## CDC37 Hsp90 co-chaperone Cdc37 in Macaca fascicularis [A0A2K5U2N4]

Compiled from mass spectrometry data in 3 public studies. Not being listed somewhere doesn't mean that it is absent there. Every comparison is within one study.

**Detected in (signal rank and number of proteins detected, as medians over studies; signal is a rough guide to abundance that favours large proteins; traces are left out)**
liver  #1200 of 4300 (1 study)
sperm  #900 of 1500 (1 study)

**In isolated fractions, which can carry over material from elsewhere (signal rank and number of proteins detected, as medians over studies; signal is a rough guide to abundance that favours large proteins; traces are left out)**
cerebral cortex, synaptosomes  #640 of 7900 (1 study)